Macaca fascicularis phosphatidylinositol-3,4-bisphosphate 4-phosphatase (INPP4A)

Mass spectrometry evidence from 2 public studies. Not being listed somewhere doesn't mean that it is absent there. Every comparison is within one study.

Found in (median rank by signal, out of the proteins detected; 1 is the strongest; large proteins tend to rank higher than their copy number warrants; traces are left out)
cerebral cortex; no. 1600 of 5300 (1 study)
spinal cord; no. 3000 of 5200 (1 study)

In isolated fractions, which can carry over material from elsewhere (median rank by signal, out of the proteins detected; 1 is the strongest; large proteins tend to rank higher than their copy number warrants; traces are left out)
cerebral cortex, synaptosomes; no. 2200 of 7900 (1 study)